## Mus musculus Rps8 (Small ribosomal subunit protein eS8) (entries 1 to 205 of 615)

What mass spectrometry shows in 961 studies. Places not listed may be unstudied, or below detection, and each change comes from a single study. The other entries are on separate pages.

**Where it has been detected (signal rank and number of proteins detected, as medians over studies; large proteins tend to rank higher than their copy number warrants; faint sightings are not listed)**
• MEF cells	#21 of 5100 (1 study)
• tenocytes	#25 of 6200 (1 study)
• pancreatic cancer organoids	#31 of 5100 (1 study)
• Paneth cells (Mus musculus with Salmonella enterica)	#30 of 4600 (1 study)
• Paneth cells	#35 of 4600 (1 study)
• neuroblastoma tumor	#50 of 8200 (2 studies, 37 to 62)
• posterior presomitic mesoderm	#55 of 7400 (1 study)
• small cell lung cancer cells	#49 of 5700 (1 study)
• hematopoietic progenitor cells	#54 of 6600 (1 study)
• anterior presomitic mesoderm	#59 of 7500 (1 study)
• cancer-associated fibroblasts	#51 of 5500 (1 study)
• somites	#63 of 7500 (1 study)
• lung adenocarcinoma cells	#55 of 5500 (1 study)
• peritoneal macrophages	#63 of 6800 (1 study)
• IMG microglial cells	#70 of 7700 (2 studies, 62 to 78)
• CD8+ T cells	#65 of 6500 (15 studies, middle half 49 to 83)
• J774A.1 cells	#48 of 3200 (2 studies, 37 to 60)
• retinal progenitor cells	#60 of 4700 (1 study)
• T cells	#64 of 5100 (4 studies, 9 to 580)
• head	#69 of 5800 (1 study)
• dorsal root ganglion	#85 of 7900 (3 studies, 76 to 280)
• Hepa 1-6 cells	#77 of 6100 (2 studies, 66 to 88)
• embryonic stem cells	#70 of 4900 (26 studies, middle half 46 to 100)
• J774A.1 cells (Mus musculus with Mycobacterium smegmatis)	#21 of 430 (1 study)
• natural killer cells	#69 of 4600 (2 studies, 31 to 110)
• fetal liver HSPCs	#65 of 3800 (1 study)
• mini-oocytes	#83 of 6000 (1 study)
• paw skin	#90 of 6900 (2 studies, 73 to 110)
• induced regulatory T cells	#67 of 3800 (1 study)
• intestinal crypts	#68 of 3800 (2 studies, 62 to 73)
• spinal cord macrophages	#100 of 8400 (1 study)
• RIL-175 cells	#50 of 1900 (1 study)
• BMA3.1A7 cells	#86 of 5500 (1 study)
• Pfa1 embryonic fibroblasts	#51 of 1900 (1 study)
• primary myoblasts	#86 of 5000 (2 studies, 85 to 87)
• CGR8 cells	#95 of 6000 (1 study)
• Neuro-2a cells	#89 of 5200 (4 studies, 40 to 180)
• pluripotent stem cells	#100 of 7000 (1 study)
• CT26 cells	#58 of 2100 (1 study)
• Hoxb8 progenitor cells	#88 of 4800 (1 study)
• kidney medullary cells	#84 of 4200 (1 study)
• pancreas	#110 of 7000 (3 studies, 55 to 180)
• MutuDC cells	#100 of 6400 (1 study)
• immortalized bone marrow-derived macrophages	#87 of 4400 (5 studies, 46 to 790)
• cytotoxic T cells	#110 of 6600 (5 studies, 73 to 110)
• BV-2 cells	#100 of 6000 (5 studies, 84 to 160)
• activated B cells	#120 of 7800 (2 studies, 100 to 140)
• peritoneal exudate cells	#94 of 4700 (1 study)
• intestinal epithelial cells	#120 of 7300 (1 study)
• cardiac outflow tract	#110 of 6200 (1 study)
• embryonic fibroblasts	#96 of 4800 (26 studies, middle half 64 to 130)
• mIMCD-3 cells	#98 of 5100 (2 studies, 47 to 150)
• thymus	#120 of 7800 (3 studies, 100 to 160)
• T-cell blasts	#93 of 4100 (1 study)
• lineage-negative bone marrow cells	#93 of 4000 (1 study)
• blood progenitor cells	#130 of 8300 (1 study)
• γδT17 cells	#120 of 6100 (1 study)
• AML12 cells	#95 of 4100 (3 studies, 70 to 110)
• gastruloids	#110 of 5000 (1 study)
• activated CD4+ T cells	#100 of 4600 (2 studies, 96 to 110)
• mast cells	#130 of 6600 (1 study)
• NIH-3T3 cells	#100 of 4100 (10 studies, middle half 71 to 140)
• CLU177 cells	#100 of 4100 (1 study)
• LM3 cells	#130 of 5800 (1 study)
• preCFU-E bone marrow progenitors	#110 of 4400 (1 study)
• Hoxb8-derived macrophages	#120 of 5100 (2 studies, 93 to 150)
• colon (Mus musculus with Citrobacter rodentium)	#120 of 4700 (1 study)
• RAW264.7 cells	#110 of 3800 (6 studies, 51 to 300)
• splenic red pulp macrophages	#140 of 6400 (1 study)
• cultured microglia	#150 of 7000 (1 study)
• calvarial osteoblasts	#130 of 4800 (1 study)
• immortalized macrophages	#110 of 3400 (2 studies, 91 to 130)
• MPC3 cells	#95 of 2500 (1 study)
• adipose tissue	#150 of 6500 (1 study)
• 3T3-L1 adipocytes	#100 of 3000 (1 study)
• osteoclasts	#110 of 3400 (1 study)
• CD4+ T cells	#150 of 6100 (9 studies, middle half 100 to 320)
• macrophages	#150 of 5500 (2 studies, 100 to 190)
• iKras PDAC cells	#140 of 5100 (1 study)
• inhibitory forebrain neurons	#120 of 3800 (1 study)
• tail tendon	#100 of 2300 (1 study)
• pre-B cells	#110 of 3000 (2 studies, 72 to 160)
• RAW264.7 cells (Mus musculus with Streptococcus suis)	#110 of 2800 (1 study)
• reprogrammed hepatocytes	#130 of 3800 (1 study)
• muscle satellite cells	#110 of 2700 (1 study)
• NCU10K cells	#130 of 3600 (1 study)
• Y1 cells	#120 of 3400 (1 study)
• spleen T cells	#120 of 3300 (1 study)
• granulosa cells	#120 of 3200 (1 study)
• spleen	#170 of 6300 (12 studies, middle half 130 to 270)
• C2C12 cells	#170 of 6100 (2 studies, 110 to 240)
• Pfa1 cells	#140 of 4100 (1 study)
• LSK hematopoietic stem and progenitor cells	#87 of 1500 (1 study)
• lung tumor-derived cells	#95 of 1800 (1 study)
• mammary tumor cells	#120 of 2800 (2 studies, 92 to 140)
• intestinal organoids	#150 of 4600 (3 studies, 93 to 320)
• naive CD8+ T cells	#160 of 4700 (2 studies, 120 to 190)
• KP-1 cells	#140 of 3600 (1 study)
• GT1-7 cells	#140 of 3700 (1 study)
• prostate	#130 of 3100 (2 studies, 110 to 140)
• preMegE bone marrow progenitors	#150 of 4200 (1 study)
• neural stem cells	#140 of 3600 (4 studies, 45 to 390)
• leukemia stem cells	#180 of 6100 (2 studies, 170 to 200)
• bone marrow	#120 of 2600 (5 studies, 66 to 410)
• splenic CD4+ T cells	#99 of 1700 (1 study)
• C2C12 myotubes	#150 of 3700 (4 studies, 120 to 310)
• liver-recruited macrophages	#170 of 4600 (1 study)
• kidney abscess (Mus musculus with Staphylococcus aureus)	#120 of 2100 (1 study)
• blastocyst	#160 of 4200 (5 studies, 55 to 410)
• C2C12 myoblasts	#110 of 1700 (1 study)
• embryo	#190 of 5400 (2 studies, 70 to 310)
• neural progenitor cells	#130 of 2400 (3 studies, 50 to 140)
• pancreatic epithelial cells	#200 of 5400 (1 study)
• bone marrow-derived dendritic cells	#140 of 2900 (2 studies, 100 to 180)
• stomach	#240 of 7700 (3 studies, 230 to 280)
• colon crypt stem cells	#110 of 1600 (1 study)
• pancreatic cancer cells	#230 of 7100 (1 study)
• abscess interface (Mus musculus with Staphylococcus aureus)	#130 of 2200 (1 study)
• hippocampal neurons	#240 of 7300 (2 studies, 230 to 250)
• back skin	#170 of 3600 (1 study)
• spermatogonia	#220 of 5900 (2 studies, 160 to 280)
• bEnd.3 cells	#210 of 5300 (2 studies, 200 to 220)
• primary neurons	#210 of 5000 (2 studies, 200 to 210)
• bone marrow monocytes	#190 of 4100 (1 study)
• pelvis	#230 of 6100 (1 study)
• large intestine	#250 of 7300 (1 study)
• bone marrow pro/pre-B cells	#190 of 4200 (1 study)
• embryonic cerebral cortex	#240 of 6200 (2 studies, 200 to 270)
• Ba/F3 cells	#210 of 4900 (3 studies, 51 to 370)
• naive CD4+ T cells	#180 of 3500 (4 studies, 110 to 370)
• kidney glomerulus	#290 of 8800 (1 study)
• femur	#240 of 6200 (1 study)
• cortical GFP-negative cells	#190 of 3900 (2 studies, 120 to 270)
• cultured hippocampal neurons	#210 of 4400 (1 study)
• small intestine epithelium	#200 of 4200 (2 studies, 140 to 270)
• bone marrow-derived dendritic cells (Mus musculus with Murine coronavirus)	#160 of 2600 (1 study)
• pancreatic islets	#240 of 5500 (7 studies, 97 to 480)
• forearm bone	#260 of 6400 (1 study)
• kidney cortex	#140 of 1800 (1 study)
• hepatoma cells	#310 of 8600 (1 study)
• cecum	#220 of 4200 (1 study)
• forepaw	#200 of 3500 (1 study)
• intestinal crypt (Paneth cell-enriched)	#100 of 1000 (1 study)
• colon contents	#19 of 32 (1 study)
• cortical neurons	#240 of 4900 (9 studies, middle half 160 to 370)
• cortical thymic epithelial cells	#180 of 2900 (1 study)
• colon absorptive progenitor cells	#140 of 1600 (1 study)
• skin	#180 of 2600 (4 studies, 170 to 300)
• glomerular endothelial cells	#220 of 4000 (1 study)
• lymph node T cells	#300 of 7000 (1 study)
• fibroblasts	#290 of 6400 (2 studies, 73 to 510)
• nucleus pulposus	#240 of 4300 (1 study)
• circle of Willis	#230 of 4000 (1 study)
• peritoneal mast cells	#250 of 4700 (1 study)
• Hoxb8-derived neutrophils	#230 of 3900 (1 study)
• distal colon	#290 of 6000 (1 study)
• calvaria	#250 of 4600 (1 study)
• activated T cells	#180 of 2300 (1 study)
• MIN6 cells	#280 of 5600 (2 studies, 180 to 390)
• Hoxb8-FL cells	#190 of 2600 (1 study)
• colon	#220 of 3300 (12 studies, middle half 160 to 360)
• bone marrow-derived macrophages	#230 of 3600 (13 studies, middle half 170 to 430)
• neocortex	#280 of 5100 (1 study)
• colon secretory progenitor cells	#130 of 1100 (1 study)
• muscle stem cells	#300 of 5900 (2 studies, 76 to 520)
• lymph node fibroblastic reticular cells	#210 of 2800 (1 study)
• proximal colon	#310 of 5900 (1 study)
• pericytes	#280 of 5000 (1 study)
• colon tuft cells	#120 of 830 (1 study)
• lung tumor	#290 of 5000 (2 studies, 260 to 310)
• submandibular gland	#260 of 3900 (1 study)
• B cells	#330 of 6000 (3 studies, 160 to 1700)
• skeletal muscle fibers	#160 of 1500 (3 studies, 120 to 1100)
• hippocampal CA pyramidal cell layer	#260 of 3800 (1 study)
• AML cells	#320 of 5600 (1 study)
• E0771 cells	#330 of 6000 (1 study)
• jejunum	#290 of 4500 (4 studies, 34 to 450)
• EpH4 cells	#190 of 1800 (1 study)
• spermatocytes	#370 of 7000 (1 study)
• bone marrow stromal cells	#130 of 800 (1 study)
• preosteoclasts	#340 of 5600 (1 study)
• bone marrow-derived macrophages (Mus musculus with Mycobacterium avium)	#210 of 2100 (1 study)
• full-grown oocytes	#260 of 3200 (2 studies, 140 to 380)
• lens	#250 of 3100 (2 studies, 250 to 260)
• primary hepatocytes	#320 of 4900 (2 studies, 180 to 460)
• forebrain excitatory neurons	#310 of 4700 (1 study)
• activated splenocytes	#330 of 5000 (1 study)
• Purkinje cells	#240 of 2600 (1 study)
• LLC cells	#350 of 5500 (1 study)
• colon enterocytes	#180 of 1500 (1 study)
• mesangial cells	#280 of 3500 (1 study)
• lung	#350 of 5400 (20 studies, middle half 200 to 630)
• B16 cells	#360 of 5600 (1 study)
• suprachiasmatic nucleus	#190 of 1500 (1 study)
• hematopoietic stem cells	#190 of 1500 (3 studies, 29 to 220)
• gonadal white adipocytes	#430 of 7600 (1 study)
• gastric epithelial cells	#330 of 4400 (1 study)
• ileum (Mus musculus with Schistosoma mansoni)	#160 of 1100 (1 study)
• saliva	#260 of 2700 (1 study)
• spinal cord stem cell cultures	#350 of 4900 (1 study)
• cardiac endothelial cells	#230 of 2100 (1 study)
• subcutaneous white adipose tissue	#400 of 6100 (3 studies, 360 to 580)
• TtT/GF cells	#230 of 2000 (1 study)
• dentate gyrus granule cell layer	#320 of 3700 (1 study)
• testis	#380 of 5200 (9 studies, middle half 290 to 470)